Putative JmjC domain-containing histone demethylation protein 1 (jhd1) in Schizosaccharomyces pombe [O94603]

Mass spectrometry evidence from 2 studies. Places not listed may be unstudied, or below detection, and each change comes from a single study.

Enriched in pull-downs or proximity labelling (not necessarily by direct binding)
* GFP-CENP-A (Cnp1) pull-down vs untagged control — anti-GFP pull-downs of MNase-solubilized chromatin from fission yeast cells — quantified only in GFP-CENP-A bait (n=4)
* Epe1-GFP pull-down vs untagged control — anti-GFP pull-downs from Schizosaccharomyces pombe cells — quantified only in Epe1-GFP (n=3)
* Epe1ΔN150-GFP pull-down vs untagged control — anti-GFP pull-downs from Schizosaccharomyces pombe cells — quantified only in Epe1ΔN150-GFP (n=3)